CDK-activating kinase assembly factor MAT1 (Mnat1) in Rattus norvegicus

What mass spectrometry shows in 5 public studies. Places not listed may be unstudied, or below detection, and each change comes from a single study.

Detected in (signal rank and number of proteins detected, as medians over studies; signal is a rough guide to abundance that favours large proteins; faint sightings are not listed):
- heart primordium — rank 1700 of 7200 (1 study)
- primitive heart tube — rank 2500 of 7100 (1 study)
- astrocytes — rank 1900 of 3700 (1 study)
- testis — rank 3100 of 5600 (1 study)
- cultured neuronal cells — rank 4000 of 6300 (1 study)
- INS-1E cells — rank 5400 of 10000 (1 study)

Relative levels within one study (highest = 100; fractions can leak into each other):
- fractions of INS-1E cells: nucleus 100, cytoplasm 42, whole 41, membranes 30

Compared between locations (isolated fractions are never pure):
- nucleus vs total lysate — Rattus norvegicus INS-1E cells — 2.3x higher (n=3)